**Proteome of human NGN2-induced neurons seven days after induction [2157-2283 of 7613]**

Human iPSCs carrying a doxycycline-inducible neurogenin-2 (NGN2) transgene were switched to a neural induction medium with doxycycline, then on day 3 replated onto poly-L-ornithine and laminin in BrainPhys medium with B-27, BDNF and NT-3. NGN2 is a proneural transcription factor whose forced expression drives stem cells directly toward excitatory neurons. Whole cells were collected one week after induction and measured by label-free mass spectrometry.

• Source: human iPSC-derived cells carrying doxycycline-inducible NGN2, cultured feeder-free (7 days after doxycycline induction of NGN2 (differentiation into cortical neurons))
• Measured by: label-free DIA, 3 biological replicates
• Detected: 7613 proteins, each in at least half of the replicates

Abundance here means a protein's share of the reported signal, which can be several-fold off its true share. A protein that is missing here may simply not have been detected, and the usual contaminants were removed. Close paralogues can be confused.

SLC25A12: 59 ppm; ELMO1: 59 ppm; BCKDHA: 59 ppm; TMOD3: 59 ppm; NAV1: 59 ppm; LLGL1: 59 ppm; SPAST: 59 ppm; CYB5A: 59 ppm; AARS2: 59 ppm; DLGAP4: 59 ppm; THOP1: 59 ppm; TMEM256: 59 ppm; ERG28: 59 ppm; ERAP1: 59 ppm; WDR13: 59 ppm; DDX23: 58 ppm.
RANBP3: 58 ppm; DCAKD: 58 ppm; RPA2: 58 ppm; DCTN5: 58 ppm; CLCN7: 58 ppm; GOLT1B: 58 ppm; MOV10: 58 ppm; NUDT16: 58 ppm; MYDGF: 58 ppm; PITPNA: 58 ppm; PHYHIP: 58 ppm; LIMA1: 58 ppm; NDUFS4: 58 ppm; FKBP9: 58 ppm; CRNKL1: 58 ppm; EPB41L2: 58 ppm.
MAIP1: 58 ppm; DNAJC19: 58 ppm; ZNF638: 58 ppm; CEND1: 58 ppm; ARFGAP2: 57 ppm; NPTX1: 57 ppm; TEX10: 57 ppm; MDGA1: 57 ppm; GAR1: 57 ppm; AMPD2: 57 ppm; PHIP: 57 ppm; BMS1: 57 ppm; COPS7A: 57 ppm; SESTD1: 57 ppm; CDS2: 57 ppm; NSA2: 57 ppm.
CELF2: 57 ppm; ARMCX1: 57 ppm; IMP3: 57 ppm; HACL1: 57 ppm; GTF3C1: 57 ppm; POGZ: 56 ppm; PLGRKT: 56 ppm; SLC39A10: 56 ppm; TLN1: 56 ppm; DHRS1: 56 ppm; PDPK1: 56 ppm; UFD1: 56 ppm; DAPK1: 56 ppm; RAB5B: 56 ppm; TBPL1: 56 ppm; LYPLAL1: 56 ppm.
PPP1R9B: 56 ppm; CPNE8: 56 ppm; OSBPL9: 56 ppm; PRPSAP1: 56 ppm; GNE: 56 ppm; HRAS: 56 ppm; SLC38A1: 56 ppm; ARL6IP4: 56 ppm; APLP2: 56 ppm; TUT4: 56 ppm; PLS3: 56 ppm; GBE1: 56 ppm; DFFA: 56 ppm; PDS5B: 56 ppm; ATRX: 56 ppm; FYN: 56 ppm.
MEX3B: 55 ppm; ARMT1: 55 ppm; BYSL: 55 ppm; PTGR1: 55 ppm; MTA1: 55 ppm; LYRM7: 55 ppm; MRPS15: 55 ppm; CLPP: 55 ppm; SRRM1: 55 ppm; SUMF2: 55 ppm; AIDA: 55 ppm; NDUFV2: 55 ppm; THOC2: 55 ppm; PPM1L: 55 ppm; GTF3C5: 55 ppm; CCS: 55 ppm.
AQR: 55 ppm; MAGED2: 55 ppm; PRPF3: 55 ppm; CTNND2: 55 ppm; PYM1: 55 ppm; SPCS3: 55 ppm; NRM: 55 ppm; EMC3: 55 ppm; TXNDC9: 55 ppm; MRPS5: 54 ppm; STON2: 54 ppm; TTC9C: 54 ppm; SEPTIN5: 54 ppm; NDUFB6: 54 ppm; WDR44: 54 ppm; LARP7: 54 ppm.
RMDN1: 54 ppm; ARL8B: 54 ppm; EXOC3: 54 ppm; SNX1: 54 ppm; PRRC2A: 54 ppm; CD59: 54 ppm; ACOX1: 54 ppm; USP47: 54 ppm; RAF1: 54 ppm; WDR7: 53 ppm; RBM17: 53 ppm; GLIPR2: 53 ppm; ABCF2: 53 ppm; TMEM132A: 53 ppm; RAB22A: 53 ppm.